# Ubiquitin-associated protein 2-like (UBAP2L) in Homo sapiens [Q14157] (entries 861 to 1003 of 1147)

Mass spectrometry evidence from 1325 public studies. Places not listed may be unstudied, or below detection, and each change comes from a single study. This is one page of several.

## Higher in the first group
* primary chronic lymphocytic leukemia B cells from peripheral blood of patients, cultured ex vivo; 48 h after BCR stimulation vs before stimulation: 2.1× (n=6)
* primary chronic lymphocytic leukemia B cells from peripheral blood of patients, cultured ex vivo; 96 h after BCR stimulation vs before stimulation: 2.1× (n=6)
* formalin-fixed paraffin-embedded tissue from colorectal cancer patients; primary colorectal cancer tumour vs normal colon tissue: 1.6× (n=16)
* colon tissue from colorectal cancer patients; colorectal cancer tumor vs adjacent normal tissue: 3.6× (n=45)
* colorectal adenocarcinoma tissue of colorectal cancer patients vs colonic mucosa of colorectal cancer patients; colorectal adenocarcinoma vs matched benign colonic mucosa: 1.6× (n=15)
* urea-soluble insoluble fraction of human HEK293 cells transfected with huntingtin exon 1 constructs; Httex1 72Q vs Httex1 16Q: 7.5× (n=3)
* urea-soluble insoluble fraction of human HEK293 cells transfected with huntingtin exon 1 constructs; Httex1 72Q-GFP vs GFP alone: 2.6× (n=3)
* human HEK293 cells; formalin fixation vs fresh-frozen, 120 min heat incubation: 1.7× (n=4)
* immature hepatocytes (day 16 of differentiation) derived from human embryonic stem cells; HNF4A DNA-binding domain deletion vs wild type, at day 16: 2.1× (n=4)
* intestinal biopsies (ileum or colon) from newly diagnosed, treatment-naive patients and healthy controls; Crohn's disease vs healthy control: 1.9× (n=67)
* human induced pluripotent stem cells differentiated into keratinocytes in culture; passage 0 vs day 17 of differentiation: 1.8× (n=5)
* human K029A melanoma cells; chronic BRAF-inhibitor resistant vs parental, both DMSO-treated: 1.5× (n=3)
* liver tissue from patients with hepatocellular carcinoma; hepatocellular carcinoma tumor vs adjacent non-tumor tissue: 3.6× (n=124)
* liver tissue of hepatocellular carcinoma patients; hepatocellular carcinoma tumor vs matched adjacent non-tumor tissue: 2.3× (n=8)
* formalin-fixed paraffin-embedded liver tissue from patients with hepatocellular carcinoma; lymphocyte-rich hepatocellular carcinoma vs adjacent normal tissue: 2.2× (n=13)
* immune cell-depleted cell pellets (tumor, hepatocyte and stromal cells) from liver tissue of patients with hepatocellular carcinoma; hepatocellular carcinoma tumor vs adjacent non-tumorous liver: 3× (n=29)
* surgically resected lung tissue from lung adenocarcinoma patients; lung adenocarcinoma vs matched adjacent normal lung: 5.5× (n=22)
* monocyte-derived myeloid cells from healthy human blood donors vs monocytes from healthy human blood donors; M1 macrophages vs monocytes: 4.3× (n=3)
* monocyte-derived myeloid cells from healthy human blood donors vs monocytes from healthy human blood donors; M2 macrophages vs monocytes: 5.6× (n=3)
* human MRC-5 lung fibroblast cells; baicalein vs control, both stimulated with TGF-β1: 1.6× (n=3)
* formalin-fixed paraffin-embedded pancreas tissue from people; acinar cell carcinoma vs normal: 2.1× (n=9)
* formalin-fixed paraffin-embedded pancreas tissue from people; pancreatoblastoma vs normal: 2.3× (n=9)
* formalin-fixed paraffin-embedded pancreas tissue from people; pancreatic ductal adenocarcinoma vs normal: 1.9× (n=9)
* laser-microdissected cells from formalin-fixed prostate tissue of a patient with signet ring cell carcinoma; signet ring carcinoma cells vs non-cancerous epithelial cells: 1.6× (n=3)
* human induced pluripotent stem cell-derived retinal pigment epithelium monolayers; 48 h after enzymatic dissociation vs undissociated monolayer: 1.5× (n=3)
* human SK-N-SH neuroblastoma cells; West Nile virus infection vs mock: 1.7× (n=3)
* formalin-fixed paraffin-embedded testis biopsies from men with azoospermia; Sertoli cell only syndrome vs obstructive azoospermia with normal spermatogenesis: 2× (n=9)
* culture supernatant of human THP-1 cells; TNF plus cycloheximide (4 h) vs before treatment: 3.2× (n=4)
* culture supernatant of human THP-1 cells; TNF plus cycloheximide (24 h) vs before treatment: 2× (n=4)
* extracellular vesicles from human U266 multiple myeloma cells vs extracellular vesicles from human MM.1s multiple myeloma cells; U266 EVs vs MM.1s EVs: 6.4× (n=3)

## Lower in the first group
* migrasomes purified from human 786-O renal carcinoma cells; ITM2B knockdown vs control: 1.6× (n=3)
* human A549 lung carcinoma cells (lysate); actinomycin D + nutlin-3a vs untreated: 1.8× (n=3)
* human bone marrow-derived mesenchymal stromal cells expanded in culture; adipogenic differentiation (14 days) vs undifferentiated: 2.9× (n=5)
* primary human brain microvascular endothelial cells; paraquat (100 µM, 24 h) vs untreated: 1.6× (n=3)
* brain organoids derived from human induced pluripotent stem cells; prototypic OROV BeAn infection vs mock: 1.7× (n=3)
* 10-week cortical organoids differentiated from human induced pluripotent stem cells vs human induced pluripotent stem cells (UCLiOO017-A-1 line); cortical organoids (IDMA medium) vs undifferentiated iPSCs: 2× (n=3)
* 10-week cortical organoids differentiated from human induced pluripotent stem cells vs human induced pluripotent stem cells (UCLiOO017-A-1 line); cortical organoids (BrainPhys medium) vs undifferentiated iPSCs: 3.8× (n=3)
* human neocortex-derived neuroepithelial stem cell cultures; 60 days of differentiation vs undifferentiated stem cells: 2.1× (n=3)
* human neocortex-derived neuroepithelial stem cell cultures; 90 days of differentiation vs undifferentiated stem cells: 1.6× (n=3)
* esophageal biopsies from humans; Barrett's esophagus vs normal esophagus: 2.1× (n=5)
* human HCC827 lung adenocarcinoma cells; gefitinib-resistant HCC827/GR vs parental HCC827: 1.6× (n=3)
* human HEK293 cells; MRPS27 knockout vs wild type: 2× (n=4)
* human HEK293 cells; MRPS31 knockout vs wild type: 1.9× (n=4)
* human HEK293T cells; NDUFB10 knockout vs wild type: 1.7× (n=3)
* human HEK293T cells; MG132 vs DMSO in complete medium: 1.6× (n=4)
* human HEK293T cells; MG132 vs DMSO in cysteine-free medium: 1.7× (n=4)
* human hematopoietic stem cells cultured ex vivo; day 11 vs day 7 of culture: 2.1× (n=4)
* human HepG2 cells; simvastatin (25 µM, 48 h) vs vehicle control: quantified only in control (n=3, technical repeats)
* human HL-60 acute myeloid leukemia cells; venetoclax-azacitidine resistant subline vs parental: 1.7× (n=4)
* human HMC3 microglial cells; narciclasine (24 h) vs DMSO: 1.7× (n=3)
* human HMC3 microglial cells; Torin2 (24 h) vs DMSO: 1.8× (n=3)
* polysomes isolated from human Huh7 cells; poliovirus (3 h) vs mock: 4.1× (n=3)
* polysomes isolated from human Huh7 cells; poliovirus (4 h) vs mock: 5.1× (n=3)
* human imBMEP-A immortalized bone marrow erythroid progenitor cells; day 7 vs day 0 of differentiation: 2.1× (n=8)
* human hiPSC-derived Ngn2-induced neurons vs human hiPSCs; Ngn2-induced neurons (18 days) vs hiPSCs: 1.9× (n=2)
* H9 human embryonic stem cells differentiating into induced neurons by NGN2 induction; day 6 vs day 0 of neuronal differentiation: 1.3× (n=2)
* human iPSC-derived NGN2-induced glial-free excitatory neurons (igNeurons) differentiated from iPSCs; 9 days of differentiation vs undifferentiated iPSCs: 1.6× (n=3)
* human iPSC-derived NGN2-induced glial-free excitatory neurons (igNeurons) differentiated from iPSCs; day 40 neurons vs undifferentiated iPSCs: 1.8× (n=3)
* human iPSC-derived cells carrying doxycycline-inducible NGN2, cultured feeder-free; day 7 of neuronal induction vs undifferentiated iPSCs: 1.6× (n=3)
* human iPSC-derived cells carrying doxycycline-inducible NGN2, cultured feeder-free; day 14 of neuronal induction vs undifferentiated iPSCs: 2.3× (n=3)
* human induced pluripotent stem cells 201B7 vs human dermal fibroblasts HDF1388 in culture; iPSC 201B7 vs parental dermal fibroblasts: 2.2× (n=3)
* human iPSC-derived cardiomyocytes; day 60 vs day 5 of maturation, wild type: 2× (n=3)
* human iPSC-derived cardiomyocytes; day 60 vs day 5 of maturation, cTnC D65A mutant: 2.5× (n=3)
* human induced pluripotent stem cells differentiated into keratinocytes in culture; day 17 of differentiation vs day 0: 1.9× (n=5)
* human KOLF2.1J iPSCs differentiated into neurons in culture; day 3 of neuronal differentiation vs undifferentiated iPSCs: 1.6× (n=5)
* human KOLF2.1J iPSCs differentiated into neurons in culture; day 7 of neuronal differentiation vs undifferentiated iPSCs: 1.9× (n=5)
* human KOLF2.1J iPSCs differentiated into neurons in culture; day 10 of neuronal differentiation vs undifferentiated iPSCs: 1.7× (n=5)
* human KOLF2.1J iPSCs differentiated into neurons in culture; day 14 of neuronal differentiation vs undifferentiated iPSCs: 1.8× (n=5); this study has 2 more such comparisons
* human NGN3-inducible iPSC-derived neurons (NGN3m line) differentiated in culture; day 5 vs day 0 of doxycycline-induced NGN3 differentiation: 2.2× (n=3)
* human NGN3-inducible iPSC-derived neurons (NGN3m line) differentiated in culture; day 5 vs day 3 of doxycycline-induced NGN3 differentiation: 1.7× (n=3)
* human iPSC-derived (KOLF2.1J) neurons differentiated for 21 days; H1N1 (MOI 5, 5 days) vs mock infection: 1.6× (n=3)
* human iPSC-derived (KOLF2.1J) neurons differentiated for 21 days; HSV-1 (MOI 0.1, 5 days) vs mock infection: 1.8× (n=3)
* human iPSC-derived (KOLF2.1J) neurons differentiated for 21 days; HSV-1 (MOI 1, 5 days) vs mock infection: 1.5× (n=3)
* human Ff-I01 iPSCs differentiated into hepatocyte-like cells in 2D culture; day 4 of differentiation vs day 0 iPSCs: 1.5× (n=2)
* human Ff-I01 iPSCs differentiated into hepatocyte-like cells in 2D culture; day 7 of differentiation vs day 0 iPSCs: 2.6× (n=3)
* human Ff-I01 iPSCs differentiated into hepatocyte-like cells in 2D culture; day 9 of differentiation vs day 0 iPSCs: 1.9× (n=3)
* human Ff-I01 iPSCs differentiated into hepatocyte-like cells in 2D culture; day 11 of differentiation vs day 0 iPSCs: 1.7× (n=3); this study has 3 more such comparisons
* human jejunal enteroids derived from adult stem cells; apical-out suspension culture vs Matrigel culture, both in differentiation medium for 6 days: 1.6× (n=4)
* RNA-crosslinked protein interphase (OOPS) from human KU812 cells; RUNX1 depletion vs control: 1.6× (n=3)
* human MCF7 breast cancer cells; long-term estrogen-deprived (LTED) vs parental, both serum-starved and unstimulated: 1.6× (n=3)
* human MDA-MB-231 breast cancer cells; palbociclib (7 days) vs DMSO, in serum-containing medium: 1.3× (n=2)
* human MDA-MB-231 triple-negative breast cancer cells; radioresistant vs parental (radiosensitive): 1.7× (n=3)
* human MOLM-14 acute myeloid leukemia cells; 100 nM crenolanib vs DMSO control: 1.6× (n=3)
* human MOLM-14 acute myeloid leukemia cells; crenolanib plus HPI-1 combination vs DMSO control: 1.4× (n=3)
* extracellular vesicles secreted by human MOLM-14 acute myeloid leukemia cells; 100 nM crenolanib vs DMSO control: 2.7× (n=3)
* extracellular vesicles secreted by human MOLM-14 acute myeloid leukemia cells; 10 nM crenolanib plus 50 nM HPI-1 vs DMSO control: 3.1× (n=3)
* human PaTu-8902 pancreatic cancer cells; 500 nM brequinar (7 days) vs DMSO: 1.4× (n=3)
* human ReNcell neural stem cells differentiated into neurons; day 3 vs day 0 of neuronal induction, 2D culture: 1.4× (n=2)
* human ReNcell neural stem cells differentiated into neurons; day 8 vs day 0 of neuronal induction, 2D culture: 1.7× (n=2)
* human ReNcell neural stem cells differentiated into neurons; day 18 vs day 0 of neuronal induction, 2D culture: 1.8× (n=2)
* human ReNcell neural stem cells differentiated into neurons; day 3 vs day 0 of neuronal induction, 3D culture: 1.4× (n=2); this study has 2 more such comparisons
* human SH-SY5Y neuroblastoma cells; retinoic acid in 10% FBS for 6 days vs undifferentiated: 1.8× (n=3)
* human SH-SY5Y neuroblastoma cells; retinoic acid then retinoic acid plus TPA in 10% FBS for 6 days vs undifferentiated: 1.9× (n=3)
* human SH-SY5Y neuroblastoma cells; retinoic acid in 3% FBS for 6 days vs undifferentiated: 1.7× (n=3)
* human SH-SY5Y neuroblastoma cells; retinoic acid then retinoic acid plus TPA in 3% FBS for 6 days vs undifferentiated: 1.7× (n=3)
* full-thickness skin biopsies from leg wounds of healthy older adults; 2 days after wounding vs 1 day after wounding: 1.4× (n=14)
* undifferentiated human THP-1 monocytic cells; 20 nm ammonium gold nanoparticles (15 µg/mL, 24 h) vs untreated: 1.7× (n=3)
* PMA-differentiated human THP-1 macrophages; MVA infection (12 h) vs mock-infected (12 h): 1.4× (n=2)
* PMA-differentiated human THP-1 macrophages; MVA infection with cytosine arabinoside (12 h) vs mock-infected (12 h): 1.3× (n=2)
* XRNAX interphase extracts from KSHV-infected human TREx-BCBL1-RTA cells; lytic reactivation vs latent, both UV-crosslinked: 10× (n=2)
* tissue-engineered human veins; reconditioning with whole blood vs decellularized: 1.5× (n=15)
* visceral abdominal adipose tissue of adults; severe obesity vs non-obese controls: 1.7× (n=16)

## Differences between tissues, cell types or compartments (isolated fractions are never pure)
* archival FFPE triple-negative breast cancer tissue, laser-microdissected cellular neighborhoods; immune-enriched vs tumor-enriched cellular neighborhood: 1.8× lower (n=4)
* Homo sapiens CD4+ T cells; nucleus vs cytosol, resting cells: 1.5× lower (n=3)
* Homo sapiens CD4+ T cells; membrane/organelle fraction vs cytosol, resting cells: 1.6× lower (n=3)
* Homo sapiens foreskin fibroblasts; nuclear vs cytoplasmic fraction, mock-infected: 2.6× lower (n=3)
* Homo sapiens HEK293F cells; nuclear fraction vs cytoplasmic fraction: 2.4× lower (n=4)
* human HEK293T cells expressing cleavable epitope-tagged REEP5; microsomes vs cell lysate: 1.5× lower (n=3)
* human HEK293T cells expressing cleavable epitope-tagged SEC61b; microsomes vs cell lysate: 1.8× lower (n=3)
* Homo sapiens; HepG2 cells vs PH5CH hepatocytes: 1.8× lower (n=3)
* extracellular vesicles from conditioned medium of human Jurkat cells; 100,000 g pellet vs 10,000 g pellet: 2.2× lower (n=3)
* Homo sapiens; KURAMOCHI vs CAOV3 cells: 1.6× higher (n=6)
* Homo sapiens; liver sinusoidal endothelial cells vs hepatocytes: 3.8× higher (n=3)
* Homo sapiens; MCF-7 vs HEK293 cells: 1.6× lower (n=3)
* Homo sapiens; PC3 vs 22RV1 cells, both vehicle controls in full medium: 3.5× lower (n=2)
* Homo sapiens; RKO cells vs iPSCs: 1.3× lower (n=3)
* Homo sapiens; skull vs vertebra: 2.8× lower (n=15)
* human SW480 colorectal cancer cells; small extracellular vesicles vs cell lysate: quantified only in SW480 lysate (n=3)
* human SW480 colorectal cancer cells; small membrane-bound remnants vs cell lysate: 2.4× lower (n=3)
* Homo sapiens trophectoderm stem cells; extruded nanovesicles vs whole cell lysate: 32× lower (n=5)
* Homo sapiens trophectoderm stem cells; extracellular vesicles vs whole cell lysate: 18× lower (n=6)

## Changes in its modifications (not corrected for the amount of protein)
* K1071 acetylation (Q14157): human HAP1 cells; HDAC3 knockout with catalytically inactive HDAC3 vs wild type: 1.6× higher (n=3)
* K420 GlyGly(K) remnant of ubiquitin and ISG15 conjugation (Q14157): lipid droplets isolated from oleic acid-treated, Mycobacterium tuberculosis-infected human THP-1 macrophages; ISG15 knockdown vs control: quantified only in Control (n=3)
* K484 acetylation (Q14157): human JJN3 multiple myeloma cells; KANSL2 knockout vs wild type: 2× higher (n=4)
* K612 acetylation (Q14157): human HAP1 cells; MS-275 (3 µM, 24 h) vs untreated: 1.4× lower (n=3)
* K612 acetylation (Q14157): human HAP1 cells; catalytically inactive HDAC2 transgene vs wild type: 1.9× lower (n=3)
* K612 acetylation (Q14157): human HAP1 cells; HDAC3 knockout with catalytically inactive HDAC3 vs wild type: 1.5× higher (n=3)
* K612 acetylation (Q14157): human JJN3 multiple myeloma cells; KANSL2 knockout vs wild type: 1.6× higher (n=4)
* K864 acetylation (Q14157): human HAP1 cells; HDAC3 knockout with catalytically inactive HDAC3 vs wild type: 1.5× higher (n=3)
* K864 GlyGly(K) remnant of ubiquitin and ISG15 conjugation (Q14157): lipid droplets isolated from oleic acid-treated, Mycobacterium tuberculosis-infected human THP-1 macrophages; ISG15 knockdown vs control: quantified only in Control (n=3)
* S1083 phosphorylation (Q14157): human PANC-1 pancreatic carcinoma cells; vvDD-IL2 vaccinia virus infection vs mock: 1.3× higher (n=4)
* S116 phosphorylation (Q14157): human Jurkat T cells; activation for 6 h vs unstimulated: 2.6× lower (n=3)
* S116 phosphorylation (Q14157): human retinal pigment epithelial cells; USP7 inhibitor (2 h) vs untreated: 1.5× higher (n=3)
* S116 phosphorylation (Q14157): human retinal pigment epithelial cells; USP7 inhibitor (4 h) vs untreated: 1.6× higher (n=2)
* S116 phosphorylation (Q14157): human retinal pigment epithelial cells; okadaic acid vs untreated: 1.8× higher (n=3)
* S116 phosphorylation (Q14157): human RPE-1 retinal pigment epithelial cells; DYRK1A(WT)-SFB overexpression vs parental: 1.4× higher (n=4)
* S116 phosphorylation (Q14157): human RPE-1 retinal pigment epithelial cells; kinase-dead DYRK1A(K188R)-SFB vs wild-type DYRK1A-SFB overexpression: 1.4× lower (n=4)
* S116 phosphorylation (Q14157): human pluripotent stem cells differentiating into cerebral organoids; 8 days vs 0 min of differentiation: 1.5× lower (n=4)
* S116 phosphorylation (Q14157): human SW-480 colorectal adenocarcinoma cells; LB-100 (4 µM, 12 h) vs untreated: 2.9× higher (n=4)
* S131 phosphorylation (Q14157): human HEK293 cells; 14H SGK inhibitor vs DMSO, both with IGF1: 1.7× higher (n=3)
* S131 phosphorylation (Q14157): human PANC-1 pancreatic carcinoma cells; vvDD-IL2 vaccinia virus infection vs mock: 2.2× lower (n=4)
* S300 phosphorylation (Q14157): human PANC-1 pancreatic carcinoma cells; vvDD-IL2 vaccinia virus infection vs mock: 1.4× higher (n=4)
* S317 phosphorylation (Q14157): human BL-2 Burkitt lymphoma cells; 30 min anti-IgM stimulation vs unstimulated, both with DMSO solvent: 1.5× lower (n=2)